# Saccharomyces cerevisiae Vacuolar protein sorting-associated protein 9 (VPS9) [P54787]

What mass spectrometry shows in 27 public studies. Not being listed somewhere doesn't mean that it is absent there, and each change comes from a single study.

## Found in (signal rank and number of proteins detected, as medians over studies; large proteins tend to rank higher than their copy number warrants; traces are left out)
• cultured cells: no. 1900 of 3700 (24 studies, middle half 1400 to 2400)

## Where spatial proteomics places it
• cytosol: yeast cells

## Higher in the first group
• chromatin fraction of alpha-factor G1-arrested Saccharomyces cerevisiae cells; Zeocin vs untreated, in wild-type cells: 1.4x (n=3)
• clarified lysate of Saccharomyces cerevisiae BY4742 cells from log-phase culture; desiccated and rehydrated soluble fraction vs total lysate: 1.9x (n=3)

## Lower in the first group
• Saccharomyces cerevisiae chemostat cultures at dilution rate 0.2 per hour; nitrogen limitation (C/N 30) vs carbon limitation: 1.5x (n=2)
• Saccharomyces cerevisiae chemostat cultures at dilution rate 0.2 per hour; nitrogen limitation (C/N 50) vs carbon limitation: 1.8x (n=2)
• Saccharomyces cerevisiae chemostat cultures at dilution rate 0.2 per hour; nitrogen limitation (C/N 115) vs carbon limitation: 2.2x (n=2)

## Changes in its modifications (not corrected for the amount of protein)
• S375 phosphorylation (P54787): Saccharomyces cerevisiae cells grown in synthetic dextrose complete medium; rim15 deletion vs wild type, both treated with rapamycin for 1 h: 2.7x higher (n=3)